# CD630_12800 – Fe-s iron-sulfur cluster assembly protein, nifu family, Clostridioides difficile

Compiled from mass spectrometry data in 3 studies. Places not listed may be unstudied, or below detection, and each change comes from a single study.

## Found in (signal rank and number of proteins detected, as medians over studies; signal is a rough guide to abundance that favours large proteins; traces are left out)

cultured cells	#180 of 1700 (2 studies, 49 to 310)
cultured cells (Clostridioides difficile with Agathobacter rectalis)	#240 of 1700 (1 study)

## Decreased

spores of Clostridioides difficile 630 vs vegetative cells of Clostridioides difficile 630 grown in culture | spores vs vegetative cells | 6.5× (n=3)